== I79_016688 RNA-binding protein NOB1, Cricetulus griseus ==

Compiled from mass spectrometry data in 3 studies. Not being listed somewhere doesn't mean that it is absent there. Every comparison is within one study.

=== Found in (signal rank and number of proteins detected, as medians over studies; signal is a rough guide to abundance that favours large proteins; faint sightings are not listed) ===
- CHO-K1GS cells — rank 1500 of 4700 (1 study)
- CHO-K1 cells — rank 1600 of 5000 (2 studies, 1400 to 1800)

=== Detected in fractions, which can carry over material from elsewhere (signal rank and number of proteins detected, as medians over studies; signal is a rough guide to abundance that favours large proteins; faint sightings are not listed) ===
- CHO cells, subcellular fractions pooled — rank 1300 of 4600 (1 study)